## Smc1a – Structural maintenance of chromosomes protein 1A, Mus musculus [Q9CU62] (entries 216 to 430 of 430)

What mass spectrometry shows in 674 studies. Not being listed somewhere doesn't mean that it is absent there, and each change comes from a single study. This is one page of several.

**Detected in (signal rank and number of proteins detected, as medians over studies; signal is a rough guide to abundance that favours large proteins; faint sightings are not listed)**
- jejunum  rank 1300 of 4500 (4 studies, 710 to 2900)
- peripheral nerve  rank 1100 of 2900 (1 study)
- late 1-cell embryo  rank 1500 of 5200 (2 studies)
- back skin dermis  rank 890 of 1900 (1 study)
- colon enterocytes  rank 800 of 1500 (1 study)
- Hoxb8 progenitor cells  rank 1400 of 4800 (1 study)
- small intestine  rank 1600 of 6000 (2 studies, 1300 to 1900)
- bEnd.3 cells  rank 1500 of 5300 (2 studies, 820 to 2200)
- hepatocytes  rank 1700 of 6600 (3 studies, 1100 to 2100)
- large intestine  rank 1800 of 7300 (1 study)
- colon secretory progenitor cells  rank 720 of 1100 (1 study)
- thoracic aorta  rank 1900 of 7900 (1 study)
- muscle  rank 1300 of 3500 (2 studies, 1000 to 1500)
- TtT/GF cells  rank 970 of 2000 (1 study)
- CT26 cells  rank 1000 of 2100 (1 study)
- kidney  rank 1700 of 5700 (21 studies, middle half 870 to 2000)
- intestine  rank 1700 of 6000 (4 studies, 480 to 2400)
- cultured microglia  rank 1900 of 7000 (1 study)
- C2C12 myotubes  rank 1700 of 5400 (2 studies, 1500 to 1900)
- astrocytes  rank 1900 of 6800 (2 studies, 1400 to 2300)
- pancreatic cancer cells  rank 1900 of 7100 (1 study)
- dentate gyrus granule cell layer  rank 1400 of 3700 (1 study)
- heart  rank 1500 of 4200 (22 studies, middle half 830 to 2000)
- aorta  rank 1500 of 4400 (3 studies, 1100 to 1800)
- mammary tumor cells  rank 1200 of 2800 (2 studies, 1000 to 1500)
- colon  rank 1500 of 3900 (9 studies, middle half 1400 to 1700)
- frontal cortex  rank 1700 of 5400 (2 studies, 1600 to 1900)
- Hoxb8-derived neutrophils  rank 1500 of 3900 (1 study)
- tendon  rank 1300 of 3000 (2 studies, 1100 to 1500)
- Paneth cells  rank 1600 of 4600 (1 study)
- embryonic cerebral cortex  rank 1900 of 6200 (2 studies, 1400 to 2400)
- Paneth cells (Mus musculus with Salmonella enterica)  rank 1600 of 4600 (1 study)
- cecum  rank 1600 of 4200 (1 study)
- Hoxb8-derived macrophages  rank 1800 of 5100 (2 studies, 1600 to 1900)
- sciatic nerve  rank 1800 of 5500 (6 studies, 930 to 2400)
- cerebral cortex  rank 2000 of 6500 (8 studies, middle half 1400 to 2800)
- reticulocytes  rank 1200 of 2500 (1 study)
- prefrontal cortex  rank 1900 of 5600 (4 studies, 1600 to 2200)
- colonic mucus  rank 980 of 1500 (1 study)
- pericytes  rank 1800 of 5000 (1 study)
- calvarial osteoblasts  rank 1800 of 4800 (1 study)
- reprogrammed hepatocytes  rank 1600 of 3800 (1 study)
- pancreas  rank 2100 of 7000 (3 studies, 1100 to 2400)
- dorsal root ganglion  rank 2300 of 7900 (3 studies, 900 to 2700)
- liver  rank 1900 of 5200 (66 studies, middle half 1200 to 2500)
- 3T3-L1 adipocytes  rank 1400 of 3000 (1 study)
- right atrium  rank 2000 of 5500 (2 studies)
- rectus femoris muscle  rank 1400 of 2700 (1 study)
- spleen T cells  rank 1600 of 3300 (1 study)
- activated T cells  rank 1300 of 2300 (1 study)
- gonadal adipose tissue  rank 2200 of 6400 (1 study)
- GT1-7 cells  rank 1700 of 3700 (1 study)
- testis  rank 2400 of 7200 (5 studies, 500 to 4900)
- brain  rank 2200 of 5800 (35 studies, middle half 1100 to 2900)
- Pfa1 embryonic fibroblasts  rank 1200 of 1900 (1 study)
- left atrium  rank 2100 of 5300 (2 studies, 2000 to 2200)
- kidney tubules  rank 2300 of 6100 (2 studies, 1500 to 3000)
- epididymal white adipose tissue  rank 2200 of 5500 (4 studies, 1100 to 3300)
- monocytic MDSCs  rank 1300 of 1900 (1 study)
- kidney (Mus musculus with Mouse kidney parvovirus)  rank 1400 of 2100 (1 study)
- MII oocytes  rank 2200 of 5200 (2 studies, 1800 to 2600)
- subcutaneous white adipose tissue  rank 2400 of 6100 (3 studies, 2200 to 2800)
- dentate gyrus  rank 2100 of 4700 (1 study)
- Hepa 1-6 cells  rank 2700 of 7800 (1 study)
- liver-recruited macrophages  rank 2100 of 4600 (1 study)
- skin  rank 1600 of 2700 (3 studies, 980 to 1900)
- hippocampus  rank 2200 of 4800 (21 studies, middle half 1600 to 2600)
- muscle-tendon junction  rank 1900 of 3400 (1 study)
- heart infarct border zone  rank 1700 of 2900 (1 study)
- skeletal muscle  rank 2000 of 3800 (7 studies, 1300 to 3100)
- gonadal white adipocytes  rank 2900 of 7600 (1 study)
- subcutaneous adipose tissue  rank 2600 of 6200 (2 studies, 2500 to 2700)
- striatum  rank 2600 of 6100 (6 studies, 680 to 4300)
- visceral adipose tissue  rank 2700 of 6300 (2 studies, 2600 to 2700)
- right ventricle  rank 2400 of 4900 (3 studies, 2200 to 2400)
- left ventricle  rank 2400 of 4900 (4 studies, 2100 to 2600)
- superior mesenteric artery  rank 1700 of 2400 (1 study)
- hippocampal neurons  rank 2900 of 7300 (2 studies, 2700 to 3100)
- round spermatids  rank 2700 of 6100 (2 studies, 1500 to 3800)
- granulosa cells  rank 1900 of 3200 (1 study)
- brown adipose tissue  rank 2300 of 4700 (7 studies, 580 to 2900)
- brainstem  rank 2400 of 5000 (2 studies, 1100 to 3800)
- hypothalamus  rank 2700 of 6300 (5 studies, 2600 to 3700)
- cortico-hippocampal neurons  rank 2100 of 3800 (1 study)
- midbrain  rank 2500 of 5100 (1 study)
- gastrocnemius muscle  rank 2300 of 4300 (2 studies, 1200 to 3500)
- soleus muscle  rank 2600 of 4900 (4 studies, 1800 to 3200)
- ventral tegmental area  rank 2100 of 3200 (1 study)
- fetal liver HSPCs  rank 2400 of 3800 (1 study)
- quadriceps muscle  rank 2600 of 4200 (2 studies, 1600 to 3500)
- sperm  rank 2800 of 4700 (2 studies, 2700 to 2900)
- retinal progenitor cells  rank 2800 of 4700 (1 study)
- mini-oocytes  rank 3200 of 6000 (1 study)
- spinal cord  rank 3100 of 5400 (2 studies, 2200 to 3900)

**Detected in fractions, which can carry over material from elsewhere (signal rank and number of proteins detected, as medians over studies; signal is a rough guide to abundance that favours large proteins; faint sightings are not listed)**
- embryonic fibroblasts, chromatin gradient fraction 2  rank 5 of 1900 (1 study)
- embryonic fibroblasts, chromatin gradient fraction 3  rank 8 of 990 (1 study)
- embryonic fibroblasts, chromatin gradient fraction 4  rank 38 of 1900 (1 study)
- liver, pericentric heterochromatin  rank 41 of 2100 (1 study)
- forebrain excitatory neurons, nucleus  rank 68 of 2100 (1 study)
- early differentiated embryonic stem cells, chromatin  rank 97 of 4200 (1 study)
- liver, nucleus  rank 81 of 2800 (1 study)
- brain, pericentric heterochromatin  rank 96 of 2800 (1 study)
- brain, nucleus  rank 130 of 3100 (1 study)
- epiblast stem cells, chromatin  rank 170 of 4000 (1 study)
- SCLC cells, extracellular vesicles  rank 160 of 2300 (1 study)
- MH-S cells, extracellular vesicles  rank 240 of 4300 (1 study)
- embryonic stem cells, nuclear extract  rank 210 of 3200 (2 studies, 120 to 310)
- C2C12 cells, nucleus  rank 300 of 5800 (1 study)
- pluripotent stem cells, chromatin  rank 300 of 5600 (1 study)
- retina outer nuclear layer, outer nuclear layer  rank 230 of 3200 (1 study)
- embryonic stem cells, chromatin  rank 260 of 3400 (6 studies, 120 to 340)
- pancreas, soluble fraction  rank 280 of 4000 (1 study)
- stem cells, chromatin  rank 400 of 4600 (1 study)
- J774 macrophages, light membranes  rank 340 of 3100 (1 study)
- embryonic stem cells, mitotic chromosomes  rank 400 of 3100 (1 study)
- prostate dorsolateral lobe, extracellular matrix  rank 280 of 1200 (1 study)
- embryonic stem cells, nucleus  rank 540 of 4200 (3 studies, 34 to 880)
- liver, post-nuclear supernatant  rank 560 of 3800 (1 study)
- brown adipose tissue, mitochondria  rank 630 of 4300 (1 study)
- bone marrow neutrophils, neutrophil extracellular traps  rank 660 of 4600 (1 study)
- spinal cord, insoluble fraction  rank 710 of 3800 (1 study)
- heart left ventricle, soluble fraction  rank 770 of 3800 (1 study)
- cerebral cortex, synaptoneurosomes  rank 1200 of 8600 (1 study)
- heart, decellularized extracellular matrix  rank 640 of 2600 (1 study)
- bone marrow neutrophils, neutrophil extracellular traps (Mus musculus with SFTS virus)  rank 860 of 4200 (1 study)
- cortical cultures, culture medium (Mus musculus with Human alphaherpesvirus 1)  rank 680 of 2600 (1 study)
- bone marrow, membranes  rank 1300 of 8500 (1 study)
- brain microvessels, microvascular fragments  rank 1300 of 9100 (1 study)
- dermal microvascular endothelial cells, extracellular vesicles  rank 820 of 3300 (1 study)
- retina photoreceptor segments, photoreceptor segments  rank 800 of 3000 (1 study)
- heart, membranes  rank 1000 of 4900 (1 study)
- embryonic stem cells, cytosol  rank 890 of 3300 (1 study)
- gonadal white adipocytes, culture medium  rank 1300 of 6900 (1 study)
- mesothelial cells, cytosol  rank 1100 of 4200 (1 study)
- bone marrow, cytoplasm  rank 1700 of 7300 (1 study)
- C2C12 cells, cytoplasm  rank 1900 of 6900 (1 study)
- liver, nuclear extract  rank 1900 of 6500 (1 study)
- lung, nuclear extract  rank 2100 of 7400 (1 study)

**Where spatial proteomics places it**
- chromatin  kidney, liver, E14TG2a cells
- nucleus  liver, RAW264.7 cells

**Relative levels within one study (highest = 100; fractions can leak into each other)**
- blastocyst 100, morula 6
- late 2-cell embryo 100, late 1-cell embryo 84, MII oocytes 38
- blastocyst 100, morula 49, 8-cell embryo 39, 4-cell embryo 18, down to MII oocytes 12
- microglia 100, cultured microglia 14, BV-2 cells 12
- cerebellum 100, hippocampus 44, cerebral cortex 38
- bone marrow 100, spleen 64, lung 53, small intestine 49, down to heart 21
- paw skin 100, dorsal root ganglion 20, sciatic nerve 18, dorsal spinal cord 11
- fractions of neural stem cells: nucleus 100, whole 20, cytosol 10
- cerebellum 100, olfactory bulb 66, septum 43, striatum 39, down to frontal cortex 37

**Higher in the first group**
- mouse oocytes and preimplantation embryos | 8-cell embryo vs 4-cell embryo | 2.1× (n=3)
- activated CD8+ T cells from mice | NAE1 knockout vs wild type | 2.1× (n=4)
- epididymal visceral white adipose tissue of mice | 8 weeks high-fat diet vs 8 weeks regular chow | quantified only in HFD 8 wk (n=5)
- epididymal visceral white adipose tissue of mice | 4 weeks high-fat diet then 4 weeks chow vs 8 weeks regular chow | quantified only in HFD then chow (n=5)
- late 1-cell embryos of B6D2F1 mice vs metaphase II oocytes of B6D2F1 mice | late 1-cell embryos vs MII oocytes | 2.2× (n=2)
- primary hepatocytes isolated from liver of adult male C57BL/6NTac mice and 2D-cultured vs liver of adult male C57BL/6NTac mice | 24 h 2D culture of primary hepatocytes vs whole liver | quantified only in Cultured 24 h (n=8)
- sorted male germ cells from mouse testis | round spermatids vs late diplotene spermatocytes | 6.6× (n=3)
- sorted male germ cells from mouse testis | early diplotene vs late pachytene spermatocytes | 2.6× (n=3)

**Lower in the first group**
- primary B cells from mouse lymph nodes, activated in culture | LPS + IL-4 stimulation vs naive | 1.9× (n=3)
- CD19+ B cells sorted from lymph nodes of adult C57BL/6 mice | LPS and IL-4 (24 h) vs naive | 1.6× (n=3)
- B cells purified from lymph nodes of adult C57BL/6 mice | anti-CD40 + IL-4 (40 h) vs naive | 1.9× (n=3)
- B cells purified from lymph nodes of adult C57BL/6 mice | anti-IgM (40 h) vs naive | 1.6× (n=3)
- B cells purified from lymph nodes of adult C57BL/6 mice | anti-IgM + anti-CD40 (40 h) vs naive | 1.7× (n=3)
- B cells purified from lymph nodes of adult C57BL/6 mice | anti-IgM + anti-CD40 + IL-4 (40 h) vs naive | 1.9× (n=3)
- B cells purified from lymph nodes of adult C57BL/6 mice | anti-IgM + IL-4 (40 h) vs naive | 2× (n=3)
- membrane fraction of bone marrow cells from INR leukemic mice co-cultured with bone marrow endothelial cells | Compound 27 Elovl1 inhibitor (7 days) vs vehicle | 1.6× (n=3)
- sorted CD45-intermediate B220-intermediate IgM-negative pro- and pre-B cell precursors from bone marrow of mice | leukemia with homozygous mutant IL7R vs control pro/pre-B cells | 1.6× (n=3)
- CD8+ T cells from wild-type mice | CD3/CD28 stimulation for 48 h vs not stimulated, Foxk1 knockout | 1.5× (n=4)
- heart tissue of mice | heterozygous Chchd10 mutant knock-in vs wild type | 1.5× (n=4)
- kidney of C57BL/6J mice | 4 weeks vs 1 week of age | 1.8× (n=10)
- whole lenses of postnatal day 1 C57BL/6J mice vs whole lenses of embryonic day 15.5 C57BL/6J mice | postnatal day 1 vs embryonic day 15.5, wild type | 1.4× (n=3)
- neocortex lysate of CD-1 mice | E15.5 vs E14 | 1.5× (n=3)
- islets of Langerhans from young adult mice | beta-cell Atg7 knockout vs littermate control | 1.4× (n=3)
- phagosomes isolated from RAW264.7 mouse macrophages | IFN-γ activation vs resting | 1.9× (n=3)
- retinas of young adult C57BL/6J mice raised in the dark until P28 then in cyclic light | rd10 retinal degeneration vs wild type | 2.1× (n=6)
- sorted male germ cells from mouse testis | zygotene vs leptotene spermatocytes | 4.8× (n=3)

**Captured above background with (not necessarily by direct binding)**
- anti-GR ChIP pull-downs from mouse embryonic fibroblasts | anti-GR pull-down vs IgG pull-down, in wild-type cells | quantified only in wild-type GR (n=3)
- streptavidin pull-downs of EdU-labelled DNA-bound proteins from murine polyomavirus-infected C57 mouse embryonic fibroblasts | EdU pulse vs DMSO control, harvested immediately | 5.7× (n=5)
- streptavidin pull-downs of EdU-labelled DNA-bound proteins from murine polyomavirus-infected C57 mouse embryonic fibroblasts | EdU pulse-chase (2 h) vs DMSO control with 2 h chase | 9.6× (n=5)
- streptavidin pull-downs of nuclear lysates from mouse embryonic stem cells expressing BASU-tagged constructs | MBD1 MBD reader-BASU pull-down vs nuclear BASU alone | 6.5× (n=4)
- anti-FLAG pull-downs from DKO_0 mouse embryonic stem cells lacking Dnmt3a/3b after Dnmt1 knockdown reversal | Uhrf1-FLAG pull-down vs untagged control | quantified only in Uhrf1-FLAG (n=3)
- EU-RNA click-chemistry pull-downs from mouse embryonic stem cells | EU-labelled vs no-EU control, 0 h of NANOG degradation | 2.4× (n=3)
- anti-FLAG pull-downs from nuclear extracts of mouse embryonic stem cells | Flag-SUZ12-L pull-down vs untagged Suz12 knockout | 20× (n=3)
- anti-GR chromatin pull-downs from liver of mice on a low-fat diet vs anti-IgG chromatin pull-downs from liver of mice on a low-fat diet | GR ChIP vs IgG ChIP, low-fat diet | 5.8× (n=3)
- anti-GR chromatin pull-downs from liver of mice on a high-fat diet vs anti-IgG chromatin pull-downs from liver of mice on a high-fat diet | GR ChIP vs IgG ChIP, high-fat diet | 10× (n=3)

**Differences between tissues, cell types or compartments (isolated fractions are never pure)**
- Mus musculus | brain capillary fraction vs whole brain lysate | 2.6× higher (n=4)
- Mus musculus | isolated brain endothelial cells vs full brain tissue | 5.7× higher (n=4)
- Mus musculus synaptic membranes | cerebellum vs hippocampus, males | 1.6× higher (n=4)
- Mus musculus | cerebellum vs frontal cortex | 2.7× higher (n=8)
- Mus musculus | dentate gyrus granule cells vs CA pyramidal cells | 4× higher (n=2)
- Mus musculus | dorsal spinal cord vs dorsal root ganglia | 1.7× lower (n=6)
- Mus musculus | villi vs crypts, both pair-fed | 1.9× lower (n=7)
- Mus musculus | kidney vs brain | 1.4× higher (n=2)
- Mus musculus nuclear extract | kidney vs liver, ZT4 | 1.9× lower (n=3)
- Mus musculus | abscess vs cortex, 4 days post infection | 4.3× higher (n=3)
- Mus musculus | abscess vs cortex, 10 days post infection | 5.5× higher (n=2)
- Mus musculus | liver vs brain | 1.4× higher (n=2)
- mouse neural stem cells | nucleus vs whole cell input | 5.1× higher (n=4)
- mouse neural stem cells | nucleus vs cytosol | 9.5× higher (n=4)
- Mus musculus | sorted mast cells vs total peritoneal exudate cells | 1.5× higher (n=6)
- Mus musculus | outer nuclear layer vs photoreceptor segments, in control mice | 4.1× higher (n=6)
- Mus musculus T-cell blasts | TIS vs parental cell lysate | 12× lower (n=3)
- Mus musculus T-cell blasts | exosomes vs parental cell lysate | 2.8× lower (n=3)
- Mus musculus T-cell blasts | TIS vs parental cell lysate | 8.1× lower (n=3)
- Mus musculus T-cell blasts | exosomes vs parental cell lysate | 4.3× lower (n=3)
- soleus muscle of mice, dissected into parts | tendon vs central muscle | 2.1× higher (n=4)

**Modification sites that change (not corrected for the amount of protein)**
- S358 phosphorylation (Q9CU62): mouse Ba/F3 pro-B cells expressing JAK2 | ruxolitinib and EPO vs EPO alone, wild-type JAK2 | 2× higher (n=4)
- S358 phosphorylation (Q9CU62): BRCA1-deficient KB1P mammary tumours of mice | 15 Gy irradiation vs no irradiation, PARPi-naive tumours | quantified only in naive, IR (n=12)
- S360 phosphorylation (Q9CU62): mouse Ba/F3 pro-B cells expressing JAK2 | ruxolitinib and EPO vs EPO alone, wild-type JAK2 | 1.7× higher (n=4)
- S360 phosphorylation (Q9CU62): mouse Ba/F3 pro-B cells expressing JAK2 V617F | Ybx1 shRNA knockdown vs non-targeting shRNA | 2.4× lower (n=4)
- S360 phosphorylation (Q9CU62): BRCA1-deficient KB1P mammary tumours of mice | 15 Gy irradiation vs no irradiation, PARPi-naive tumours | quantified only in naive, IR (n=12)
- S957 phosphorylation (Q9CU62): mouse embryonic stem cells grown in SILAC medium | cisplatin (5 µM, 4 h) vs untreated | 2× higher (n=6)
- S957 phosphorylation (Q9CU62): mouse embryonic stem cells grown in SILAC medium | etoposide (0.5 µM, 4 h) vs untreated | 6.6× higher (n=2)
- S957 phosphorylation (Q9CU62): quiescent primary lung fibroblasts from mice, grown to confluence in culture | 32 °C vs 37 °C, both in 350 mOsm/l medium | 1.4× lower (n=2)
- S966 phosphorylation (Q9CU62): mouse embryonic stem cells grown in SILAC medium | cisplatin (5 µM, 4 h) vs untreated | 4.2× higher (n=6)
- S966 phosphorylation (Q9CU62): mouse embryonic stem cells grown in SILAC medium | etoposide (0.5 µM, 4 h) vs untreated | 7.8× higher (n=2)